# Drosophila melanogaster simj Simjang, isoform E

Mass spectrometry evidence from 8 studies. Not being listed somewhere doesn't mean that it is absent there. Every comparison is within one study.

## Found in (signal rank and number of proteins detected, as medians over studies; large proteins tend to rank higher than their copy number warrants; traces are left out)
• S2R+ cells	#2100 of 4200 (1 study)
• head	#4000 of 5800 (2 studies, 3500 to 4400)
• testis	#3900 of 5700 (1 study)

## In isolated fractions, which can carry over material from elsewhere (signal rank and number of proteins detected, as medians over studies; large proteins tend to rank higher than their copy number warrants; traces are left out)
• embryo, nuclear matrix	#280 of 1300 (1 study)
• embryo, nucleus	#750 of 3600 (1 study)

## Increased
• dissected guts of adult male Drosophila melanogaster | P. entomophila infection (16 h) vs uninfected | quantified only in male 16 h infected (n=5)

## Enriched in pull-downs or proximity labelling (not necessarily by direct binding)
• anti-protein A pull-downs from cryo-milled Drosophila melanogaster embryos | NTAP-Ph pull-down vs mock pull-down | 2.7× (n=3)